**LOC108707477 (AT-rich interactive domain-containing protein 1A), Xenopus laevis**

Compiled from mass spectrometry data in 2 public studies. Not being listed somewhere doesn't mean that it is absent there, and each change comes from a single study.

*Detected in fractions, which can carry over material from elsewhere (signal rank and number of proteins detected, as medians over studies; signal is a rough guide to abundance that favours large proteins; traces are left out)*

• egg extract, chromatin	#46 of 1200 (1 study)

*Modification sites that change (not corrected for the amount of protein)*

• S993 phosphorylation (A0A8J0UCR6): Gwl depletion vs control antibody, at germinal vesicle breakdown [progesterone-matured Xenopus laevis oocytes injected with HA-TRIM21 mRNA]: 8.8x lower (n=5)
• S993 phosphorylation (A0A8J0UCR6): Gwl depletion vs control antibody, 4 h after germinal vesicle breakdown [progesterone-matured Xenopus laevis oocytes injected with HA-TRIM21 mRNA]: 12x lower (n=5)